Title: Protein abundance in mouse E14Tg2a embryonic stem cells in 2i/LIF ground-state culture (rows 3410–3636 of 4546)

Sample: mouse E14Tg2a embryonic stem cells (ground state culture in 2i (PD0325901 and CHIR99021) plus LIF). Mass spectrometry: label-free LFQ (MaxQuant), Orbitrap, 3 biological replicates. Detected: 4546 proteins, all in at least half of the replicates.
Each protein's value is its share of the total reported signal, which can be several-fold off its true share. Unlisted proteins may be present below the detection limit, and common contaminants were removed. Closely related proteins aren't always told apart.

• Atad5 – ATPase family AAA domain-containing protein 5; 14 ppm
• Zmat2 – Zinc finger matrin-type protein 2; 14 ppm
• Q6PIU9 – Uncharacterized protein FLJ45252 homolog; 14 ppm
• Rpe – Ribulose-phosphate 3-epimerase; 14 ppm
• Brd1 – Bromodomain-containing protein 1; 14 ppm
• Chrac1 – Chromatin accessibility complex protein 1; 14 ppm
• Lgmn – Legumain; 14 ppm
• Pard3 – Partitioning defective 3 homolog; 14 ppm
• Blm – RecQ-like DNA helicase BLM; 13 ppm
• Pus10 – tRNA pseudouridine synthase Pus10; 13 ppm
• Smg7 – Nonsense-mediated mRNA decay factor SMG7; 13 ppm
• Slc6a6 – Sodium- and chloride-dependent taurine transporter; 13 ppm
• Camsap1 – Calmodulin-regulated spectrin-associated protein 1; 13 ppm
• Mtcl1 – Microtubule cross-linking factor 1; 13 ppm
• Ifrd2 – Interferon-related developmental regulator 2; 13 ppm
• Ppp4r3b – Serine/threonine-protein phosphatase 4 regulatory subunit 3B; 13 ppm
• Bcl2l13 – Bcl-2-like protein 13; 13 ppm
• Ccnt1 – Cyclin-T1; 13 ppm
• Trmt1l – tRNA (guanine(27)-N(2))-dimethyltransferase; 13 ppm
• Drosha – Ribonuclease 3; 13 ppm
• Mdp1 – Magnesium-dependent phosphatase 1; 13 ppm
• Gga1 – ADP-ribosylation factor-binding protein GGA1; 13 ppm
• Dab2ip – Disabled homolog 2-interacting protein; 13 ppm
• Dctn4 – Dynactin subunit 4; 13 ppm
• Xlr3c/Xlr3b/Xlr3a – X-linked lymphocyte-regulated protein 3C; 13 ppm
• Dsp – Desmoplakin; 13 ppm
• Prkrip1 – PRKR-interacting protein 1; 13 ppm
• Wdr11 – WD repeat-containing protein 11; 13 ppm
• Jmjd1c – Probable JmjC domain-containing histone demethylation protein 2C; 13 ppm
• Cdk17 – Cyclin-dependent kinase 17; 13 ppm
• Ctsz – Cathepsin Z; 13 ppm
• Cc2d1a – Coiled-coil and C2 domain-containing protein 1A; 13 ppm
• Naa16 – N-alpha-acetyltransferase 16, NatA auxiliary subunit; 13 ppm
• Casc3 – Protein CASC3; 13 ppm
• Mafg – Transcription factor MafG; 13 ppm
• Rbis – Ribosomal biogenesis factor; 13 ppm
• Katnb1 – Katanin p80 WD40 repeat-containing subunit B1; 13 ppm
• Eipr1 – EARP and GARP complex-interacting protein 1; 13 ppm
• Pramel14 – PRAME like 14; 13 ppm
• Isoc1 – Isochorismatase domain-containing protein 1; 13 ppm
• Tead1 – Transcriptional enhancer factor TEF-1; 13 ppm
• Ascc1 – Activating signal cointegrator 1 complex subunit 1; 13 ppm
• Exoc2 – Exocyst complex component 2; 13 ppm
• Cabin1 – Calcineurin-binding protein cabin-1; 13 ppm
• Polr2l – DNA-directed RNA polymerases I, II, and III subunit RPABC5; 13 ppm, detected in 2 of 3
• Lias – Lipoyl synthase, mitochondrial; 13 ppm
• Bud13 – BUD13 homolog; 13 ppm
• Uqcc1 – Ubiquinol-cytochrome c reductase complex assembly factor 1; 13 ppm
• Sgo2a – Shugoshin 2A; 13 ppm
• Arpc1a – Actin-related protein 2/3 complex subunit 1A; 13 ppm
• Mrpl33 – Large ribosomal subunit protein bL33m; 13 ppm
• Tmem201 – Transmembrane protein 201; 13 ppm
• Ncdn – Neurochondrin; 13 ppm
• Cul7 – Cullin-7; 13 ppm
• Aldh5a1 – Succinate-semialdehyde dehydrogenase, mitochondrial; 13 ppm
• Trappc12 – Trafficking protein particle complex subunit 12; 13 ppm
• Timm17b – Mitochondrial import inner membrane translocase subunit Tim17-B; 13 ppm
• Snrnp27 – U4/U6.U5 small nuclear ribonucleoprotein 27 kDa protein; 13 ppm
• Txn2 – Thioredoxin, mitochondrial; 13 ppm
• Dph2 – 2-(3-amino-3-carboxypropyl)histidine synthase subunit 2; 13 ppm
• Iqgap2 – Ras GTPase-activating-like protein IQGAP2; 13 ppm
• Ncor1 – Nuclear receptor corepressor 1; 13 ppm
• Bend3 – BEN domain-containing protein 3; 13 ppm
• Atad2b – ATPase family, AAA domain containing 2B; 13 ppm
• Aar2 – Protein AAR2 homolog; 13 ppm
• Mrps33 – Small ribosomal subunit protein mS33; 13 ppm
• Fnbp1 – Formin-binding protein 1; 13 ppm
• Apoe – Apolipoprotein E; 13 ppm
• Strip1 – Striatin-interacting protein 1; 13 ppm
• Slc1a5 – Neutral amino acid transporter B(0); 13 ppm
• Larp4b – La-related protein 4B; 13 ppm
• Rnf20 – E3 ubiquitin-protein ligase BRE1A; 13 ppm
• Znf830 – Zinc finger protein 830; 13 ppm
• Ticrr – Treslin; 13 ppm
• Rmnd5a – E3 ubiquitin-protein ligase RMND5A; 13 ppm
• Dcxr – L-xylulose reductase; 13 ppm
• Mme – Neprilysin; 13 ppm
• Ppip5k2 – Inositol hexakisphosphate and diphosphoinositol-pentakisphosphate kinase 2; 13 ppm
• Csk – Tyrosine-protein kinase CSK; 13 ppm
• Arl8b – ADP-ribosylation factor-like protein 8B; 13 ppm, detected in 2 of 3
• Ergic2 – Endoplasmic reticulum-Golgi intermediate compartment protein 2; 13 ppm
• Mrps14 – Small ribosomal subunit protein uS14m; 13 ppm
• Spart – Spartin; 13 ppm
• Zbtb8os – Protein archease; 13 ppm
• Ndufaf2 – NADH dehydrogenase [ubiquinone] 1 alpha subcomplex assembly factor 2; 13 ppm
• Nfx1 – Transcriptional repressor NF-X1; 13 ppm
• Cisd3 – CDGSH iron-sulfur domain-containing protein 3, mitochondrial; 13 ppm
• Sap30 – Histone deacetylase complex subunit SAP30; 13 ppm, detected in 2 of 3
• Chmp1b1/Chmp1b2 – Charged multivesicular body protein 1B1; 13 ppm, detected in 2 of 3
• Cfap20 – Cilia- and flagella-associated protein 20; 12 ppm
• Slc35f2 – Solute carrier family 35 member F2; 12 ppm
• Ddrgk1 – DDRGK domain-containing protein 1; 12 ppm
• Hdac3 – Histone deacetylase 3; 12 ppm
• Stx8 – Syntaxin-8; 12 ppm
• Riok1 – Serine/threonine-protein kinase RIO1; 12 ppm
• Rock2 – Rho-associated protein kinase 2; 12 ppm
• Smg5 – Nonsense-mediated mRNA decay factor SMG5; 12 ppm
• Qprt – Nicotinate-nucleotide pyrophosphorylase [carboxylating]; 12 ppm
• Elp5 – Elongator complex protein 5; 12 ppm
• Slc44a1 – Choline transporter-like protein 1; 12 ppm
• Ncoa3 – Nuclear receptor coactivator 3; 12 ppm
• Fam91a1 – Protein FAM91A1; 12 ppm
• Bst2 – Bone marrow stromal antigen 2; 12 ppm, detected in 2 of 3
• Gsk3b – Glycogen synthase kinase-3 beta; 12 ppm
• Sh3glb2 – Endophilin-B2; 12 ppm
• Abhd11 – sn-1-specific diacylglycerol lipase ABHD11; 12 ppm
• Ncstn – Nicastrin; 12 ppm
• Fkbp15 – FK506-binding protein 15; 12 ppm
• Mtif2 – Translation initiation factor IF-2, mitochondrial; 12 ppm
• Maip1 – m-AAA protease-interacting protein 1, mitochondrial; 12 ppm
• Mpp1 – 55 kDa erythrocyte membrane protein; 12 ppm
• Tnks1bp1 – 182 kDa tankyrase-1-binding protein; 12 ppm
• Ark2n – Arkadia (RNF111) N-terminal like PKA signaling regulator 2N; 12 ppm
• Pdzd11 – PDZ domain-containing protein 11; 12 ppm
• Gigyf1 – GRB10-interacting GYF protein 1; 12 ppm
• Tmx1 – Thioredoxin-related transmembrane protein 1; 12 ppm
• Stk4 – Serine/threonine-protein kinase 4; 12 ppm
• Cetn2 – Centrin-2; 12 ppm
• Kmt2b – Histone-lysine N-methyltransferase 2B; 12 ppm
• Tdp1 – Tyrosyl-DNA phosphodiesterase 1; 12 ppm
• Natd1 – Protein NATD1; 12 ppm
• Galk2 – N-acetylgalactosamine kinase; 12 ppm
• Naa30 – N-alpha-acetyltransferase 30; 12 ppm
• Deptor – DEP domain-containing mTOR-interacting protein; 12 ppm
• Mrps28 – Small ribosomal subunit protein bS1m; 12 ppm
• Elp4 – Elongator complex protein 4; 12 ppm
• Crmp1 – Dihydropyrimidinase-related protein 1; 12 ppm
• Tmem41b – Transmembrane protein 41B; 12 ppm
• Vps50 – Syndetin; 12 ppm
• Pkp4 – Plakophilin-4; 12 ppm
• Washc4 – WASH complex subunit 4; 12 ppm
• Commd3 – COMM domain-containing protein 3; 12 ppm
• Polr2d – DNA-directed RNA polymerase II subunit RPB4; 12 ppm
• Nid1 – Nidogen-1; 12 ppm
• Ahsa2 – Activator of 90 kDa heat shock protein ATPase homolog 2; 12 ppm
• Znhit3 – Zinc finger HIT domain-containing protein 3; 12 ppm
• Pkp2 – Plakophilin-2; 12 ppm
• Ezh1 – Histone-lysine N-methyltransferase EZH1; 12 ppm
• Babam2 – BRISC and BRCA1-A complex member 2; 12 ppm
• Pip4p1 – Type 1 phosphatidylinositol 4,5-bisphosphate 4-phosphatase; 12 ppm
• Gsto1 – Glutathione S-transferase omega-1; 12 ppm
• Kdm5c – Lysine-specific demethylase 5C; 12 ppm
• Ubac2 – Ubiquitin-associated domain-containing protein 2; 12 ppm
• Ppp3r1 – Calcineurin subunit B type 1; 12 ppm
• Commd10 – COMM domain-containing protein 10; 12 ppm
• Etfdh – Electron transfer flavoprotein-ubiquinone oxidoreductase, mitochondrial; 12 ppm
• Pigt – GPI-anchor transamidase component PIGT; 12 ppm
• Pla2g15 – Lysosomal phospholipase A and acyltransferase; 12 ppm
• Mapk7 – Mitogen-activated protein kinase 7; 12 ppm
• Mrpl18 – Large ribosomal subunit protein uL18m; 12 ppm
• Pick1 – PRKCA-binding protein; 12 ppm
• Cyp20a1 – Cytochrome P450 20A1; 12 ppm
• Jakmip1 – Janus kinase and microtubule-interacting protein 1; 12 ppm
• Gpa33 – Cell surface A33 antigen; 12 ppm
• Med22 – Mediator of RNA polymerase II transcription subunit 22; 12 ppm
• Rbm6 – RNA binding motif protein 6; 12 ppm
• Coq9 – Ubiquinone biosynthesis protein COQ9, mitochondrial; 12 ppm
• Dhx16 – Pre-mRNA-splicing factor ATP-dependent RNA helicase DHX16; 12 ppm
• Golm1 – Golgi membrane protein 1; 12 ppm
• Znrd2 – Protein ZNRD2; 12 ppm
• Mrpl24 – Large ribosomal subunit protein uL24m; 12 ppm, detected in 2 of 3
• Lamtor5 – Ragulator complex protein LAMTOR5; 12 ppm
• Tia1 – Cytotoxic granule associated RNA binding protein TIA1; 12 ppm
• Gm2a – Ganglioside GM2 activator; 12 ppm, detected in 2 of 3
• Pdp2 – [Pyruvate dehydrogenase [acetyl-transferring]]-phosphatase 2, mitochondrial; 12 ppm
• Pdcd2 – Programmed cell death protein 2; 11 ppm
• Ogfod1 – Prolyl 3-hydroxylase OGFOD1; 11 ppm
• Cenpc – Centromere protein C; 11 ppm
• Cnot7 – CCR4-NOT transcription complex subunit 7; 11 ppm
• Acsf3 – Malonate--CoA ligase ACSF3, mitochondrial; 11 ppm
• Hmgn5 – High mobility group nucleosome-binding domain-containing protein 5; 11 ppm
• Szrd1 – SUZ RNA-binding domain-containing; 11 ppm, detected in 2 of 3
• Ddx31 – ATP-dependent DNA helicase DDX31; 11 ppm
• Cdk6 – Cyclin-dependent kinase 6; 11 ppm
• Slc27a4 – Long-chain fatty acid transport protein 4; 11 ppm
• Mindy1 – Ubiquitin carboxyl-terminal hydrolase MINDY-1; 11 ppm
• Zfp217 – Zinc finger protein 217; 11 ppm
• Ppm1f – Protein phosphatase 1F; 11 ppm
• Shcbp1 – SHC SH2 domain-binding protein 1; 11 ppm
• Prorsd1 – Prolyl-tRNA synthetase associated domain-containing protein 1; 11 ppm
• Gstz1 – Maleylacetoacetate isomerase; 11 ppm
• Cers2 – Ceramide synthase 2; 11 ppm, detected in 2 of 3
• Aldoc – Fructose-bisphosphate aldolase C; 11 ppm
• Tet2 – Methylcytosine dioxygenase TET2; 11 ppm
• Msh3 – DNA mismatch repair protein Msh3; 11 ppm
• Eif4ebp2 – Eukaryotic translation initiation factor 4E-binding protein 2; 11 ppm
• Timm8b – Mitochondrial import inner membrane translocase subunit Tim8 B; 11 ppm
• Med27 – Mediator of RNA polymerase II transcription subunit 27; 11 ppm
• Nefl – Neurofilament light polypeptide; 11 ppm
• Mlh1 – DNA mismatch repair protein Mlh1; 11 ppm
• Rabepk – Rab9 effector protein with kelch motifs; 11 ppm
• Kif3b – Kinesin-like protein KIF3B; 11 ppm
• Gpd1l – Glycerol-3-phosphate dehydrogenase 1-like protein; 11 ppm
• Sord – Sorbitol dehydrogenase; 11 ppm
• Commd1 – COMM domain-containing protein 1; 11 ppm
• Urm1 – Ubiquitin-related modifier 1; 11 ppm
• Taf5 – Transcription initiation factor TFIID subunit 5; 11 ppm
• Fn1 – Fibronectin; 11 ppm
• S100a6 – Protein S100-A6; 11 ppm
• Ube2h – Ubiquitin-conjugating enzyme E2 H; 11 ppm
• Slc25a10 – Mitochondrial dicarboxylate carrier; 11 ppm
• Lnpk – Endoplasmic reticulum junction formation protein lunapark; 11 ppm
• Brk1 – Protein BRICK1; 11 ppm
• Mcm10 – Protein MCM10 homolog; 11 ppm
• Bles03 – UPF0696 protein C11orf68 homolog; 11 ppm
• Mtpap – Poly(A) RNA polymerase, mitochondrial; 11 ppm
• Tfe3/Mitf – Transcription factor E3; 11 ppm
• Trim27 – Zinc finger protein RFP; 11 ppm
• Saal1 – Protein SAAL1; 11 ppm
• Grk6 – G protein-coupled receptor kinase 6; 11 ppm
• Mrpl27 – Large ribosomal subunit protein bL27m; 11 ppm, detected in 2 of 3
• Rab23 – Ras-related protein Rab-23; 11 ppm
• Znf462 – Zinc finger protein 462; 11 ppm
• Gins2 – DNA replication complex GINS protein PSF2; 11 ppm
• Nhsl3 – NHS-like protein 3; 11 ppm
• Wwc2 – Protein WWC2; 11 ppm
• Steep1 – STING ER exit protein; 11 ppm
• Dock7 – Dedicator of cytokinesis protein 7; 11 ppm
• Utp23 – rRNA-processing protein UTP23 homolog; 11 ppm, detected in 2 of 3
• Septin8 – Septin-8; 11 ppm
• Zfand1 – AN1-type zinc finger protein 1; 11 ppm
• Slu7 – Pre-mRNA-splicing factor SLU7; 11 ppm
• Pias4 – E3 SUMO-protein ligase PIAS4; 11 ppm
• Ndrg1 – Protein NDRG1; 11 ppm
• Aurka – Aurora kinase A; 11 ppm
• Pkn1 – Serine/threonine-protein kinase N1; 11 ppm
• Dus1l – tRNA-dihydrouridine(16/17) synthase [NAD(P)(+)]-like; 11 ppm